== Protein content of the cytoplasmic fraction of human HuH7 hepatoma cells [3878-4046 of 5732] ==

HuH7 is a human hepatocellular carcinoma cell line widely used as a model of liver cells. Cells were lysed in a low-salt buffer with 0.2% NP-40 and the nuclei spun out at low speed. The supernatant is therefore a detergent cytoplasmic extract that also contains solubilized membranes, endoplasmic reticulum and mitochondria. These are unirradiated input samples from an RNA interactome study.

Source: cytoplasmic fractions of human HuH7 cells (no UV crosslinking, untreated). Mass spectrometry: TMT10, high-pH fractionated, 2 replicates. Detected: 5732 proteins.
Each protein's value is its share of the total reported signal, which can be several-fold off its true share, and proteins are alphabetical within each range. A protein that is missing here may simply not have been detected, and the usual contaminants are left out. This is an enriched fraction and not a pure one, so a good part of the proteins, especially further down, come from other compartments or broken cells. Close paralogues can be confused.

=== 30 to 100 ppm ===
Symbol	Name	Annotated in
AAAS	Aladin	nucleus and nuclear pore complex
ABHD10	Palmitoyl-protein thioesterase ABHD10, mitochondrial	mitochondrion
ANKRD28	Serine/threonine-protein phosphatase 6 regulatory ankyrin repeat subunit A	nucleus and nucleoplasm
ARL1	ADP-ribosylation factor-like protein 1	
ARL13B	ADP-ribosylation factor-like protein 13B	cell projection and cilium membrane
ARL3	ADP-ribosylation factor-like protein 3	Golgi and cytoplasm
ARSA	Arylsulfatase A	
BRIX1	Ribosome biogenesis protein BRX1 homolog	nucleus and nucleolus
BTBD16	BTB/POZ domain-containing protein 16	
C6ORF203	Mitochondrial transcription rescue factor 1	
C8orf33	UPF0488 protein C8orf33	
CASKIN2	Caskin-2	cytoplasm
CASP8	Caspase-8	cytoplasm and nucleus
CBL	E3 ubiquitin-protein ligase CBL	
CBR4	Carbonyl reductase family member 4	
CCDC58	Coiled-coil domain-containing protein 58	
CDK14	Cyclin-dependent kinase 14	
CDK16	Cyclin-dependent kinase 16	cytoplasm and cytoplasmic vesicle
CDS2	Phosphatidate cytidylyltransferase 2	endoplasmic reticulum
CERS2	Ceramide synthase 2	endoplasmic reticulum
CLCN5	H(+)/Cl(-) exchange transporter 5	Golgi and endosome membrane
CNOT11	CCR4-NOT transcription complex subunit 11	cytoplasm and nucleus
COMMD7	COMM domain-containing protein 7	cytoplasmic vesicle
COX5B	Cytochrome c oxidase subunit 5B, mitochondrial	mitochondrion
CREBBP	CREB-binding protein	cytoplasm and nucleus
CROCC	Rootletin	
CTBP1	C-terminal-binding protein 1	cytoplasm and nucleus
CTU1	Cytoplasmic tRNA 2-thiolation protein 1	cytoplasm
DDX56	Probable ATP-dependent RNA helicase DDX56	nucleus and nucleolus
DERA	Deoxyribose-phosphate aldolase	
DHX35	Probable ATP-dependent RNA helicase DHX35	
DIAPH3	Protein diaphanous homolog 3	cytoplasm and nucleus
DNA2	DNA replication ATP-dependent helicase/nuclease DNA2	
DPYSL5	Dihydropyrimidinase-related protein 5	cytoplasm
DUSP16	Dual specificity protein phosphatase 16	cytoplasm and nucleus
ECI1	Enoyl-CoA delta isomerase 1, mitochondrial	mitochondrion
EIF5A	Eukaryotic translation initiation factor 5A	
ENOSF1	Mitochondrial enolase superfamily member 1	mitochondrion
ETHE1	Persulfide dioxygenase ETHE1, mitochondrial	
EXD2	Exonuclease 3'-5' domain-containing protein 2	mitochondrion and nucleus
EZH1	Histone-lysine N-methyltransferase EZH1	
FAM73A	Mitoguardin-1	
FAM83H	Protein FAM83H	
FARS2	Phenylalanine--tRNA ligase, mitochondrial	mitochondrion
FBLIM1	Filamin-binding LIM protein 1	
FKBP1A	Peptidyl-prolyl cis-trans isomerase FKBP1A	cytoplasm and cytosol
FKBP7	Peptidyl-prolyl cis-trans isomerase FKBP7	endoplasmic reticulum
FMNL2	Formin-like protein 2	cytoplasm
GEMIN8	Gem-associated protein 8	nucleus and gem
GHDC	GH3 domain-containing protein	
GINS1	DNA replication complex GINS protein PSF1	nucleus and chromosome
GIPC2	PDZ domain-containing protein GIPC2	cytoplasm
GOLPH3L	Golgi phosphoprotein 3-like	Golgi
GPAT4	Glycerol-3-phosphate acyltransferase 4	endoplasmic reticulum
GPR107	Protein GPR107	cell membrane and Golgi
hCG_2043426	HCG2043426, isoform CRA_b	
HLA-A	HLA class I histocompatibility antigen, A alpha chain	cell membrane and endoplasmic reticulum
HMOX1	Heme oxygenase 1	endoplasmic reticulum
IFT122	Intraflagellar transport protein 122 homolog	cell projection and cilium
IKBKB	Inhibitor of nuclear factor kappa-B kinase subunit beta	cytoplasm and nucleus
IRAK1	Interleukin-1 receptor-associated kinase 1	
IRGQ	Immunity-related GTPase family Q protein	lysosome and cytoplasmic vesicle
KANK1	KN motif and ankyrin repeat domain-containing protein 1	cytoplasm and cell cortex
KCT2	Keratinocyte-associated transmembrane protein 2	membrane
KIAA0930	Uncharacterized protein KIAA0930	
L2HGDH	L-2-hydroxyglutarate dehydrogenase, mitochondrial	mitochondrion
LIN7A	Protein lin-7 homolog A	cell membrane and basolateral cell membrane
LONP2	Lon protease homolog 2, peroxisomal	peroxisome
MDC1	Mediator of DNA damage checkpoint protein 1	nucleus and chromosome
MFN1	Mitofusin-1	mitochondrion and cytoplasm
MGLL	Monoglyceride lipase	
MIEF1	Mitochondrial dynamics protein MID51	
MOB1B	MOB kinase activator 1B	cytoplasm and nucleus
MPC1	Mitochondrial pyruvate carrier 1	
MPP1	55 kDa erythrocyte membrane protein	cell membrane and cell projection
MRPL10	Large ribosomal subunit protein uL10m	mitochondrion
MRPL13	Large ribosomal subunit protein uL13m	mitochondrion
MRPL14	Large ribosomal subunit protein uL14m	mitochondrion
MTMR10	Myotubularin-related protein 10	
MTR	Methionine synthase	cytoplasm
NAAA	N-acylethanolamine-hydrolyzing acid amidase	lysosome and membrane
NCBP2	Nuclear cap-binding protein subunit 2	nucleus and cytoplasm
NDUFA12	NADH dehydrogenase [ubiquinone] 1 alpha subcomplex subunit 12	mitochondrion
NDUFA4	Cytochrome c oxidase subunit NDUFA4	mitochondrion
NDUFA8	NADH dehydrogenase [ubiquinone] 1 alpha subcomplex subunit 8	mitochondrion
NDUFC2	NADH dehydrogenase [ubiquinone] 1 subunit C2	mitochondrion
NEURL4	Neuralized-like protein 4	
NGEF	Ephexin-1	cytoplasm and membrane
NKTR	NK-tumor recognition protein	cell membrane
NPC1	NPC intracellular cholesterol transporter 1	late endosome membrane and lysosome
NPM3	Nucleoplasmin-3	nucleus and nucleolus
NUDT4	Diphosphoinositol polyphosphate phosphohydrolase 2	cytoplasm
OFD1	Oral-facial-digital syndrome 1 protein	
OSBPL10	Oxysterol-binding protein-related protein 10	cytoplasm and cytoskeleton
PAFAH1B3	Platelet-activating factor acetylhydrolase IB subunit alpha1	cytoplasm
PALM	Paralemmin-1	cell membrane and cell projection
PDE12	2',5'-phosphodiesterase 12	
PHKG2	Phosphorylase b kinase gamma catalytic chain, liver/testis isoform	
PLA2G4A	Cytosolic phospholipase A2	cytoplasm and Golgi
PLLP	Plasmolipin	
PNPLA6	Patatin-like phospholipase domain-containing protein 6	endoplasmic reticulum
POC5	Centrosomal protein POC5	
POFUT1	GDP-fucose protein O-fucosyltransferase 1	endoplasmic reticulum
POGLUT3	Protein O-glucosyltransferase 3	endoplasmic reticulum
PPP2R5C	Serine/threonine-protein phosphatase 2A 56 kDa regulatory subunit gamma isoform	nucleus and chromosome
PRMT7	Protein arginine N-methyltransferase 7	cytoplasm and cytosol
PSMD10	26S proteasome non-ATPase regulatory subunit 10	
PTRH2	Peptidyl-tRNA hydrolase 2, mitochondrial	
PURB	Transcriptional regulator protein Pur-beta	nucleus
RAB11FIP5	Rab11 family-interacting protein 5	cytoplasm and recycling endosome membrane
RAB28	Ras-related protein Rab-28	cell membrane and cytoplasm
RAB5IF	GEL complex subunit OPTI	endoplasmic reticulum and mitochondrion
RABGEF1	Rab5 GDP/GTP exchange factor	
RAP1GAP2	Rap1 GTPase-activating protein 2	cytoplasm and perinuclear region
RASA1	Ras GTPase-activating protein 1	
RBBP6	E3 ubiquitin-protein ligase RBBP6	nucleus and nucleolus
RDH14	Retinol dehydrogenase 14	
RILPL1	RILP-like protein 1	cytoplasm and cytosol
RPL38	Large ribosomal subunit protein eL38	cytoplasm
RPL7L1	Ribosomal protein uL30-like	
RPS6KB2	Ribosomal protein S6 kinase beta-2	cytoplasm and nucleus
SARAF	Store-operated calcium entry-associated regulatory factor	
SASS6	Spindle assembly abnormal protein 6 homolog	cytoplasm and cytoskeleton
SCAF4	SR-related and CTD-associated factor 4	nucleus
SDCBP	Syntenin-1	cell junction and focal adhesion
SDSL	Serine dehydratase-like	
SEMA4C	Semaphorin-4C	postsynaptic density membrane and cytoplasmic vesicle
SHOC2	Leucine-rich repeat protein SHOC-2	cytoplasm and nucleus
SKA1	SKA complex subunit 1	cytoplasm and cytoskeleton
SKA3	Spindle and kinetochore-associated protein 3	cytoplasm and cytoskeleton
SLC16A3	Monocarboxylate transporter 4	cell membrane and basolateral cell membrane
SLC25A32	Solute carrier family 25 member 32	mitochondrion
SLC26A6	Solute carrier family 26 member 6	
SLC30A1	Proton-coupled zinc antiporter SLC30A1	cell membrane and basolateral cell membrane
SLC33A1	Acetyl-coenzyme A transporter 1	endoplasmic reticulum
SLC35A1	CMP-sialic acid transporter	Golgi
SLC35E3	Solute carrier family 35 member E3	membrane
SLC37A4	Glucose-6-phosphate exchanger SLC37A4	endoplasmic reticulum
SLU7	Pre-mRNA-splicing factor SLU7	nucleus and cytoplasm
SNRPD3	Small nuclear ribonucleoprotein Sm D3	cytoplasm and cytosol
SNTB2	Beta-2-syntrophin	membrane and cytoplasmic vesicle
SPC25	Kinetochore protein Spc25	nucleus and chromosome
SPPL2A	Signal peptide peptidase-like 2A	
SRGAP1	SLIT-ROBO Rho GTPase-activating protein 1	
STAM	Signal transducing adapter molecule 1	
SUGP1	SURP and G-patch domain-containing protein 1	nucleus
SUN2	SUN domain-containing protein 2	nucleus and endosome membrane
SYNJ1	Synaptojanin-1	
SYNJ2BP	Protein SYNJ2BP-COX16	
TBC1D7	TBC1 domain family member 7	
TBC1D8B	TBC1 domain family member 8B	
TBCD	Tubulin-specific chaperone D	
TCF12	Transcription factor 12	nucleus
TCIRG1	V-type proton ATPase 116 kDa subunit a 3	membrane
TMCC1	Transmembrane and coiled-coil domains protein 1	endoplasmic reticulum
TMEM164	Transmembrane protein 164	membrane
TMEM209	Transmembrane protein 209	membrane and nucleus
TPMT	Thiopurine S-methyltransferase	cytoplasm
TRMT2A	tRNA (uracil-5-)-methyltransferase homolog A	
TUBGCP4	Gamma-tubulin complex component 4	cytoplasm and cytoskeleton
UBAC1	Ubiquitin-associated domain-containing protein 1	cytoplasm
UFSP2	Ufm1-specific protease 2	endoplasmic reticulum and cytoplasm
VMP1	Vacuole membrane protein 1	endoplasmic reticulum and cell membrane
VTI1B	Vesicle transport through interaction with t-SNAREs homolog 1B	early endosome membrane and late endosome membrane
WDR41	WD repeat-containing protein 41	cytoplasm
WDR55	WD repeat-containing protein 55	nucleus and nucleolus
WDR73	Integrator complex assembly factor WDR73	cytoplasm and cytoskeleton
WDR81	WD repeat-containing protein 81	
ZNF787	Zinc finger protein 787	nucleus